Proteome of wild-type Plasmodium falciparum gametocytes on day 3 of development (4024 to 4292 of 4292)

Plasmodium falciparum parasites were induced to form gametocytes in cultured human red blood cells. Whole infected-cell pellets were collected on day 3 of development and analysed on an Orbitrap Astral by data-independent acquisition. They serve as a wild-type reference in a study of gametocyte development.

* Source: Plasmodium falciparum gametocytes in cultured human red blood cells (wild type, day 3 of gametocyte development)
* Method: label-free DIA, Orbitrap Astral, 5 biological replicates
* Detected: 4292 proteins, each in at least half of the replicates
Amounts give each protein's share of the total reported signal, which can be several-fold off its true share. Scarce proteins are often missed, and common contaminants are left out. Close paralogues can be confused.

Gene,Accession,Name,Abundance (ppm),Seen in
PF3D7_1441100,Q8IL59,KS1 protein,5.3,5/5
PF3D7_0927700,Q8I2N2,Serine/threonine-protein phosphatase,5.3,4/5
PF3D7_0724800,Q8IBK3,"Kelch domain-containing protein, putative",5.3,5/5
PF3D7_0314200,A0A143ZV68,Uncharacterized protein,5.3,5/5
PF3D7_0926300,C0H563,"Protein kinase, putative",5.3,5/5
PF3D7_1246000,Q8I4X2,Uncharacterized protein,5.3,5/5
PFA0635c,Q9U0M8,Uncharacterized protein PFA0635c,5.3,5/5
PF3D7_0604100,C6KSN9,AP2 domain transcription factor,5.2,5/5
PF3D7_0306000,Q9NLB3,Uncharacterized protein,5.2,5/5
PF3D7_1471600,Q8IKC3,Uncharacterized protein,5.2,5/5
PF3D7_1436500,Q8ILA0,"GTP-binding protein, putative",5.2,5/5
PF3D7_1349900,A0A5K1K985,Uncharacterized protein,5.2,5/5
PF3D7_1242600,Q8I503,Protein farnesyltransferase/geranylgeranyltransferase type-1 subunit alpha,5.2,5/5
LipL2,Q8I2S0,Inactive lipoate--protein ligase 2,5.2,5/5
PF3D7_1214200,Q8I5R3,"Histone-lysine N-methyltransferase, putative",5.2,5/5
PF3D7_0207900,O96166,Serine repeat antigen 2,5.2,5/5
PF3D7_1004700,Q8IJZ0,Uncharacterized protein,5.2,5/5
PF3D7_0927000,Q8I2N9,HSP90 co-chaperone p23,5.2,5/5
PF3D7_0314600,Q9Y011,CBF1-interacting co-repressor CIR N-terminal domain-containing protein,5.1,5/5
PF3D7_0906300,Q8I386,"Maf-like protein, putative",5.1,4/5
PF3D7_1441900,Q8IL51,General transcription and DNA repair factor IIH subunit TFB5,5.1,5/5
PF3D7_1403000,Q8IM61,Uncharacterized protein,5.1,5/5
PF3D7_0902800,Q8I3C0,Serine repeat antigen 9,5.1,5/5
PF3D7_1114600,Q8IIL6,Uncharacterized protein,5.1,5/5
PF3D7_1362800,C0H5K3,Uncharacterized protein,5.1,5/5
PF3D7_1005000,Q8I716,methionine--tRNA ligase,5.1,5/5
PF3D7_0303800,O97226,RBR-type E3 ubiquitin transferase,5.1,5/5
PF3D7_1221400,Q8I5J9,"Inner membrane complex protein 1h, putative",5.1,5/5
PF3D7_0810900.1,Q8IAU4,Uncharacterized protein,5.1,5/5
PF3D7_1125000,Q8IIB3,Uncharacterized protein,5.1,5/5
SufE,O96155,Cysteine desulfuration protein SufE,5.1,5/5
PF3D7_1245300,Q8I4X8,"NEDD8-conjugating enzyme UBC12, putative",5.1,5/5
PF3D7_0410700,Q9U0I1,"Ribosome biogenesis GTPase A, putative",5,5/5
PF3D7_1345000,C0H5H2,RING-type domain-containing protein,5,5/5
PF3D7_0625500,C6KT91,Uncharacterized protein,5,5/5
PF3D7_0307900,O77320,Uncharacterized protein,5,5/5
PF3D7_1354100,Q8IDG0,Uncharacterized protein,4.9,5/5
PF3D7_0618400,C6KT24,"LMBR1 domain-containing protein, putative",4.9,5/5
PF3D7_0728400.1,Q8IBH3,FAD assembly factor SdhE,4.9,5/5
PF3D7_1366000,Q8ID49,Uncharacterized protein,4.9,5/5
PF3D7_1348700,A0A5K1K923,Cilia- and flagella-associated protein 52,4.9,5/5
PF3D7_0718800,C0H4N6,Uncharacterized protein,4.9,4/5
PF3D7_1113600,Q8IIM6,Uncharacterized protein,4.9,5/5
PF3D7_1415100,Q8ILU5,Uncharacterized protein,4.9,5/5
PF3D7_1448700,Q8IKY6,"HSP20-like chaperone, putative",4.9,5/5
PF3D7_0911400,Q8I338,NAA35-like N-terminal domain-containing protein,4.9,5/5
PF3D7_1002300,Q8IK13,Uncharacterized protein,4.9,5/5
PF3D7_1448100,Q8IKZ4,Uncharacterized protein,4.9,4/5
PF3D7_0920200,Q8I2V1,NudC domain-containing protein 1,4.9,5/5
PF3D7_1442800,Q8IL43,"Elongation factor Ts, mitochondrial",4.8,5/5
PF3D7_1208500,Q8I5W3,Uncharacterized protein,4.8,5/5
PF3D7_0211700,O96197,"Tyrosine kinase-like protein, putative",4.8,5/5
PF3D7_1142900,Q8IHT6,Uncharacterized protein,4.8,5/5
PF3D7_1367300,Q8ID35,Uncharacterized protein,4.8,5/5
PF3D7_1002600,Q8IK10,Uncharacterized protein,4.8,5/5
PF3D7_0521500,Q8I3P7,"Ribosomal large subunit pseudouridylate synthase, putative",4.8,5/5
PF3D7_1209800,Q8I5V1,"ATP synthase mitochondrial F1 complex assembly factor 1, putative",4.7,5/5
PF3D7_0829400,C0H4Z0,"Prolyl 4-hydroxylase subunit alpha, putative",4.7,5/5
PF3D7_0630800,C6KTE3,"TPH domain-containing protein, putative",4.7,5/5
PF3D7_0308800,Q9NLA9,Uncharacterized protein,4.7,3/5
PF3D7_1329900,A0A5K1K8T3,Uncharacterized protein,4.7,5/5
PF3D7_1413800,Q8ILV7,2-(3-amino-3-carboxypropyl)histidine synthase subunit 1,4.7,5/5
PF3D7_1107600,Q8IIS6,Uncharacterized protein,4.7,5/5
PF3D7_0819800,Q8IB33,Uncharacterized protein,4.7,3/5
PF3D7_0607800,C6KSS6,"GTP-binding protein, putative",4.7,5/5
PF3D7_0819400,Q8IB29,Perforin-like protein 4,4.6,5/5
PF3D7_1206900,A0A143ZZF4,Uncharacterized protein,4.6,5/5
PF3D7_1143900,Q8IHS6,ATP-dependent (S)-NAD(P)H-hydrate dehydratase,4.6,5/5
PF3D7_1104600,Q8IIV6,"Radial spoke head protein, putative",4.6,5/5
PF3D7_1200200,Q8I642,Rifin,4.6,5/5
PF3D7_1137700,Q8IHY7,"Calcium-binding protein, putative",4.5,5/5
PF3D7_0517100,C0H4E2,Uncharacterized protein,4.5,4/5
PF3D7_1454100,Q8I718,tRNA-intron lyase,4.5,5/5
PF3D7_0608000,C6KSS8,methylated diphthine methylhydrolase,4.5,5/5
PF3D7_1432600,Q8ILD6,Rad4 beta-hairpin domain-containing protein,4.5,5/5
PF3D7_1208200,A0A5K1K8N7,Cysteine repeat modular protein 3,4.5,5/5
PF3D7_0805500,C0H4R6,Uncharacterized protein,4.5,5/5
PF3D7_0510400,Q8I400,"PDCD2 domain-containing protein, putative",4.5,5/5
PF3D7_0313900,O97257,Uncharacterized protein,4.4,5/5
PF3D7_1322600,A0A5K1K973,Uncharacterized protein,4.4,5/5
PF3D7_0806400,Q8IAQ4,UDP-N-acetylglucosamine transferase subunit ALG13,4.4,5/5
PF3D7_1471300,Q8IKC6,"RAP protein, putative",4.4,5/5
PF3D7_0408700,Q9U0J9,Perforin-like protein 1,4.4,5/5
PF3D7_1001400,Q8IK22,Exported lipase 1,4.4,5/5
PF3D7_0418900,C0H4B5,Uncharacterized protein,4.4,4/5
PF3D7_1459500,Q8IKN6,Uncharacterized protein,4.3,5/5
PF3D7_1003200,Q8IK05,"Ribosome-binding factor A, putative",4.3,5/5
PF3D7_0313500,O77338,Ras-like G protein,4.3,5/5
PF3D7_0801300,Q8IAL0,von Willebrand factor A domain-related protein,4.3,5/5
PF3D7_0913900,Q8I313,arginine--tRNA ligase,4.2,5/5
PF14_0093,Q8IM00,Uncharacterized protein PF3D7_1409500,4.2,4/5
PF3D7_1451300,Q8IKW3,"E3 SUMO-protein ligase NSE2, putative",4.2,5/5
PF3D7_0421100,Q8IFQ4,"Erythrocyte membrane protein 1, PfEMP1",4.1,3/5
PF3D7_0812900,Q8IAW4,Uncharacterized protein,4.1,3/5
PF3D7_1316200,Q8IEF2,"ADP-ribosylation factor, putative",4.1,5/5
PF3D7_0706600,C0H4L7,Uncharacterized protein,4.1,5/5
PF3D7_1226200,Q8I5F5,Uncharacterized protein,4.1,5/5
PF3D7_1147600,Q8IHP5,Uncharacterized protein,4.1,5/5
PF3D7_0917200,Q8I2Y1,Uncharacterized protein,4.1,3/5
PF3D7_1249900,A0A144A0V8,rRNA adenine N(6)-methyltransferase,4.1,5/5
PF07_0014,Q8IC32,Leucine-rich repeat and coiled-coil domain-containing protein PF3D7_0703800,4.1,5/5
PF3D7_0111700,Q8I229,Uncharacterized protein,4,5/5
PF3D7_1035100,Q8IJ58,Merozoite surface protein 6,4,5/5
PF3D7_1212600.1,C6S3K5,"SND2 domain-containing protein, putative",4,4/5
PF3D7_0311200,O77354,valine--tRNA ligase,4,5/5
PF3D7_0608100,C6KSS9,Uncharacterized protein,4,5/5
PF3D7_1134400,Q8II20,Uncharacterized protein,4,4/5
PF3D7_1436900,Q8IL97,Bis(5'-adenosyl)-triphosphatase,4,5/5
PF3D7_1006000,Q8IJY0,"IMP1-like protein, putative",3.9,5/5
PF3D7_0906910,Q8I381,"Tubulin-specific chaperone, putative",3.9,5/5
PF3D7_0922400,Q8I2T0,aminodeoxychorismate synthase,3.9,5/5
PF3D7_1350400,C0H5H9,"Ubiquitin-activating enzyme E1, putative",3.9,5/5
PF3D7_0908700,Q8I0W4,tRNA pseudouridine synthase,3.8,5/5
PF3D7_1206500,Q8I5Y0,"Tat binding protein 1(TBP-1)-interacting protein, putative",3.8,5/5
PF3D7_0824300,Q8IB77,"GTP-binding protein Obg2, putative",3.8,5/5
PF3D7_0208600,O96173,Ribosome-recycling factor,3.8,5/5
PF3D7_0220700,Q8I653,Exported protein (Hyp9),3.8,5/5
PF3D7_1417300,Q8ILS3,"Cysteine protease ATG4, putative",3.8,5/5
rpl2,Q25807,Apicoplast ribosomal protein L2,3.8,5/5
PF3D7_0825700,Q8IB90,"Crystalloid-specific PH domain-containing protein, putative",3.8,4/5
PF3D7_0530700,Q8I3G1,Methyltransferase domain-containing protein,3.8,5/5
PF3D7_0616500,C6KT06,TRAP-like protein,3.8,5/5
PF3D7_0918100,C0H542,"Cytochrome b5-like heme/steroid binding protein, putative",3.7,4/5
PF3D7_1202500,A0A144A060,Trimethylguanosine synthase,3.7,5/5
PF3D7_1201700,Q8I628,Uncharacterized protein,3.7,5/5
PF3D7_0525500,A0A5K1K8K0,"WD repeat-containing protein, putative",3.7,5/5
PF3D7_0218100,O96261,Uncharacterized protein,3.7,5/5
PF3D7_1446100,Q8IL12,Uncharacterized protein,3.7,4/5
PF3D7_1249600,A0A144A0U1,Leucine-rich repeat protein,3.7,4/5
PF3D7_1446400,Q8IL09,Pyruvate dehydrogenase E1 component subunit beta,3.7,5/5
PF3D7_0322200,O97294,Uncharacterized protein,3.7,5/5
PF3D7_0923500,Q8I2S1,Cyclin-dependent kinases regulatory subunit,3.7,5/5
PF3D7_0307600,O97254,Uncharacterized protein,3.7,4/5
PF3D7_1018700,Q8IJL5,Uncharacterized protein,3.6,4/5
PF3D7_0930700,Q8I2K7,Uncharacterized protein,3.6,5/5
PF3D7_0305900,Q9NLB4,Uncharacterized protein,3.6,5/5
PF3D7_1334400,Q8IDY4,MSP7-like protein,3.6,5/5
UCHL3,Q8IKM8,Ubiquitin carboxyl-terminal hydrolase UCHL3,3.6,4/5
PF3D7_0311400,O77365,"Kinase-related protein PKRP, putative",3.5,5/5
PF3D7_0628500,C6KTC0,Uncharacterized protein,3.5,5/5
PF3D7_1457100,Q8IKQ8,Uncharacterized protein,3.5,5/5
PF3D7_0905500,Q8I394,Uncharacterized protein,3.5,5/5
PF3D7_0609500,C6KSU2,VWFA domain-containing protein,3.4,5/5
PF3D7_1022200,Q8IJI2,Uncharacterized protein,3.4,5/5
PF3D7_0206500,O96158,Uncharacterized protein,3.4,5/5
PF3D7_1215600,Q8I5Q1,"Succinate dehydrogenase assembly factor 4, mitochondrial",3.4,4/5
PF3D7_0201700,O96122,"DnaJ protein, putative",3.4,5/5
PF3D7_1107500,Q8IIS7,"Prefoldin, putative",3.4,5/5
PF3D7_1461700,C6S3J8,Uncharacterized protein,3.4,5/5
PF3D7_0902100,Q8I3C7,non-specific serine/threonine protein kinase,3.4,5/5
SUB3,Q8I430,Subtilisin-like protease 3,3.4,3/5
PF3D7_0931700,C0H581,"PIH1 domain-containing protein, putative",3.4,5/5
PF3D7_0421700,C0H4B8,Uncharacterized protein,3.3,5/5
PF3D7_1350000,A0A5K1K9A3,Uncharacterized protein,3.3,5/5
PF3D7_0217000,O96251,Uncharacterized protein,3.3,5/5
PF3D7_0714100,Q8IBV6,Cilia- and flagella-associated protein 91,3.3,5/5
PF3D7_1225300,Q8I5G4,PIN domain-containing protein,3.3,5/5
PF3D7_1253200,Q8I4Q4,Uncharacterized protein,3.3,5/5
MNMA,Q8IJK4,Putative tRNA-specific 2-thiouridylase,3.3,5/5
PF3D7_0517600,Q8I3T2,F-actin-capping protein subunit beta,3.3,5/5
PF3D7_1210500,Q8I5U4,Uncharacterized protein,3.3,5/5
PF3D7_1369300,Q8ID17,Uncharacterized protein,3.3,5/5
PF3D7_1416000,A0A144A2E6,Uncharacterized protein,3.3,5/5
PF3D7_1465600,Q8IKI1,Plasmepsin 8,3.3,5/5
PF3D7_0604600,C6KSP4,"DNA helicase, putative",3.3,5/5
PF3D7_0221200,Q8I652,Uncharacterized protein,3.2,5/5
PF3D7_0630100,C6KTD6,Uncharacterized protein,3.2,4/5
PF3D7_0216300,A0A143ZWT2,Uncharacterized protein,3.2,5/5
PF3D7_1020300,Q8IJJ9,"Cytoplasmic dynein intermediate chain, putative",3.2,5/5
PF52,Q8I1Y4,Sporozoite surface protein P36p,3.2,5/5
PF3D7_1337900,A0A5K1K8U7,Uncharacterized protein,3.1,5/5
PF3D7_1348500,Q8IDL4,"TBC domain protein, putative",3.1,3/5
PF3D7_1444400,Q8IL27,Uncharacterized protein,3.1,5/5
PF3D7_0822500,Q8IB59,Dynein axonemal light chain 1,3.1,4/5
PF3D7_0800700,A0A143ZWG8,Surface-associated interspersed protein 8.3 (SURFIN 8.3),3.1,5/5
PF3D7_0404100,Q8I1Y8,"AP2 domain transcription factor AP2-SP2, putative",3,4/5
PF3D7_0820600,Q8IB41,Uncharacterized protein,3,3/5
PF3D7_0320000,C0H480,Protein phosphatase inhibitor 2,2.9,5/5
PF3D7_1411700,Q8ILX8,"Methyltransferase, putative",2.9,5/5
PF3D7_0921100,C0H547,Uncharacterized protein,2.9,5/5
PF3D7_1372300,A0A143ZZR8,Plasmodium RESA N-terminal domain-containing protein,2.9,4/5
PF3D7_0519300,Q8I0W6,"Protoheme IX farnesyltransferase, mitochondrial",2.9,5/5
PF3D7_0824100,Q8IB75,"Exonuclease, putative",2.9,4/5
PF3D7_1431800,Q8ILE7,"Apyrase, putative",2.9,4/5
PF3D7_1311600,Q8IEK2,Uncharacterized protein,2.8,4/5
PF3D7_1127700,Q8II86,Uncharacterized protein,2.8,4/5
PF3D7_1202300,A0A144A1B4,"Dynein heavy chain, putative",2.8,4/5
PF3D7_1302600,Q8I701,Deoxyhypusine hydroxylase,2.8,5/5
PF3D7_1423600,Q8ILL6,"Calcium-dependent protein kinase, putative",2.8,4/5
PF3D7_0115600,Q8I2C5,Rifin,2.8,5/5
PF3D7_1469500,Q8IKE2,Uncharacterized protein,2.8,5/5
PF3D7_1247800,Q8I0V1,Dipeptidyl peptidase 1,2.8,5/5
PF3D7_1227900,Q8I5D9,"RNA pseudouridylate synthase, putative",2.8,5/5
PF3D7_0203400,Q8I668,Microtubule-associated protein Jupiter,2.8,5/5
PF3D7_0103600,Q8I2A4,ATP-dependent RNA helicase,2.7,5/5
PF3D7_1026300,Q8IJD8,Uncharacterized protein,2.7,5/5
PF3D7_1242400,Q8I505,"GAS8-like protein, putative",2.7,5/5
PF3D7_1113900,Q7KQK7,Mitogen-activated protein kinase,2.7,3/5
PF3D7_1454300,Q8IKT6,SNF1-related serine/threonine protein kinase KIN,2.7,5/5
PF3D7_1102300,Q8IIX7,Uncharacterized protein,2.6,5/5
PF3D7_1249000,Q8I4U4,Uncharacterized protein,2.6,5/5
PF3D7_1037900,C6S3E3,Uncharacterized protein,2.6,5/5
PF3D7_1304600,Q8IER9,SET domain-containing protein,2.6,5/5
PF3D7_1129300,Q8II70,Uncharacterized protein,2.6,5/5
PF3D7_1034100,C6S3E2,Uncharacterized protein,2.6,4/5
PF3D7_0315700,O97272,Uncharacterized protein,2.6,3/5
PF3D7_1306300,C0H5A2,"SAM dependent methyltransferase, putative",2.5,5/5
PF3D7_0935700,Q8I2G3,Plasmodium RESA N-terminal domain-containing protein,2.5,5/5
PF3D7_1207600,Q8I0X4,tRNA dimethylallyltransferase,2.5,4/5
PF3D7_1217700,Q8I5N1,Uncharacterized protein,2.4,4/5
PF3D7_0811800,Q8IAV3,Uncharacterized protein,2.4,5/5
PF3D7_0514800,Q8I3W0,Kinase,2.4,5/5
PF3D7_0710400,A0A143ZWE7,"DNA repair protein RAD14, putative",2.4,5/5
PF3D7_1000200,Q8IK36,Rifin,2.4,3/5
PF3D7_0824700,A0A5K1K8P4,Lipase maturation factor 2,2.4,4/5
PF3D7_1018000,Q8I715,tRNA pseudouridine(55) synthase,2.4,5/5
PF3D7_0624800,C6KT84,Uncharacterized protein,2.4,5/5
PF3D7_1140300,Q8IHW2,"P-loop containing nucleoside triphosphate hydrolase, putative",2.4,5/5
PF3D7_0937100,Q8I2E9,Uncharacterized protein,2.3,5/5
PF3D7_0212700,O96208,SRR1-like protein,2.3,5/5
PF3D7_0702200,Q8IC45,"Lysophospholipase, putative",2.2,4/5
PF3D7_1334300,Q8IDY5,MSP7-like protein,2.2,5/5
PF3D7_1433800,Q8ILC5,Uncharacterized protein,2.2,5/5
PF3D7_0616700,C6KT08,"Ras GTPAse, putative",2.2,5/5
PF3D7_1027000,Q8IJD3,Uncharacterized protein,2.2,5/5
PF3D7_1041000,Q8IIZ9,Rifin,2.2,5/5
PF3D7_0312900,O77342,Uncharacterized protein,2.1,5/5
PF3D7_1232400,Q8I598,"CWC16 domain-containing protein, putative",2.1,5/5
PF3D7_1402000,Q8IM69,Exopolyphosphatase,2.1,4/5
PF3D7_0730300,Q8IBF6,"AP2 domain transcription factor AP2-L, putative",2,5/5
PF3D7_0605600,C6KSQ4,nucleoside-diphosphate kinase,2,5/5
PF3D7_1367000,Q8ID38,"Suppressor of kinetochore protein 1, putative",2,4/5
PF3D7_0309700,O77331,"SECIS-binding protein 2, putative",1.9,4/5
PF3D7_0602900,C6KSM9,Uncharacterized protein,1.9,5/5
PF3D7_1322400,A0A5K1K934,Uncharacterized protein,1.9,4/5
PF3D7_0215200,O96231,Uncharacterized protein,1.8,5/5
K2,Q8IKI3,Potassium channel K2,1.8,5/5
PF3D7_1426300,C6S3I1,"Dynein intermediate chain, putative",1.8,4/5
PF3D7_1431200,Q8ILF3,"OST-HTH associated domain protein, putative",1.7,3/5
PF3D7_1217400,Q8I5N4,Uncharacterized protein,1.6,3/5
PF3D7_1130800,Q8II56,"Armadillo repeat protein PF16, putative",1.6,4/5
PF3D7_0114100,B9ZSJ3,Pfmc-2TM Maurer's cleft two transmembrane protein,1.6,4/5
PF3D7_1014200,Q8IJQ3,"Male gamete fusion factor HAP2, putative",1.5,5/5
PF3D7_1461000,Q8IKM2,Checkpoint protein,1.5,4/5
PF3D7_1143500,Q8IHT1,Regulator of chromosome condensation,1.4,3/5
PF3D7_0203300,O96136,"ERCC1 nucleotide excision repair protein, putative",1.4,3/5
PF3D7_0507000,Q8I432,Uncharacterized protein,1.4,5/5
PF3D7_1112400,Q8IIN9,CST complex subunit STN1,1.4,4/5
PF3D7_0204800,O96144,"3'-5' exonuclease, putative",1.3,5/5
PF3D7_0822200,C0H4W8,"Phosphorylated CTD interacting factor 1 WW domain-containing protein, putative",1.3,5/5
PF3D7_0104700,Q8I292,"Major facilitator superfamily-related transporter, putative",1.3,4/5
PF3D7_0705900,C0H4L0,"ATP synthase subunit C, putative",1.3,5/5
PF3D7_0323000,O97314,"Translation machinery-associated protein 7, putative",1.2,4/5
MCA1,Q8IDF3,Metacaspase-1,1.2,4/5
PF3D7_1333900,A0A5K1K9F2,DNA2/NAM7 helicase-like C-terminal domain-containing protein,1.2,5/5
PF3D7_0614700,C6KSY8,F-box domain-containing protein,1.2,3/5
PF3D7_1136100,Q8II03,Uncharacterized protein,1.1,4/5
PF3D7_1325200,Q8IE66,L-lactate dehydrogenase,1.1,4/5
PF3D7_0817400,C0H4V3,"Phosphatase, putative",1.1,3/5
PF3D7_0827700,Q8IBA9,"Magnesium transporter, putative",0.91,3/5
PF3D7_0107200,B9ZSI5,"CCR4 domain-containing protein 3, putative",0.9,4/5
PF3D7_0205700.2,A0A143ZWH6,"RNA-binding protein, putative",0.9,3/5
PF3D7_1212300,Q8I5S9,"WD repeat-containing protein, putative",0.89,4/5
PF3D7_0816300,C0H4U8,Generative cell specific-1/HAP2 domain-containing protein,0.8,5/5
PF3D7_0528900,C0H4G6,Uncharacterized protein,0.73,3/5
PF3D7_1352600,C0H5I3,"Protein kinase, putative",0.55,3/5
PF3D7_0623300,C6KT69,"EGF-like membrane protein, putative",0.54,4/5
PF3D7_0417900,Q8I1Q8,Uncharacterized protein,0.51,3/5
PF3D7_1464300,Q8IKJ4,Uncharacterized protein,0.3,3/5